## Dph1, 2-(3-amino-3-carboxypropyl)histidine synthase subunit 1, Rattus norvegicus

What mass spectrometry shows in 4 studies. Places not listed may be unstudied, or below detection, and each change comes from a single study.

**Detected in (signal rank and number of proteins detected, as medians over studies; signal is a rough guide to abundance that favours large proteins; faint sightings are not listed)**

oligodendrocyte precursor cells: no. 2400 of 3400 (1 study)
INS-1E cells: no. 7000 of 10000 (1 study)

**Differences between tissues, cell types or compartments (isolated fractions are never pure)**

Rattus norvegicus INS-1E cells | cytoplasm vs total lysate | 2.3x higher (n=3)

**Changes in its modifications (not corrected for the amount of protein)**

S418 phosphorylation (B2RYK2): kidney of Wistar rats | cyclosporine A (3 days) vs saline vehicle | 2.7x higher (n=4)
S418 phosphorylation (B2RYK2): kidney of Wistar rats | cyclosporine A (3 weeks) vs saline vehicle | 1.7x higher (n=4)
S418 phosphorylation (B2RYK2): kidney of Wistar rats | tacrolimus vs DMSO/PEG vehicle | 1.8x higher (n=5)
S418 phosphorylation (B2RYK2): differentiated rat L6 myotubes | thapsigargin vs untreated | 2.4x lower (n=4)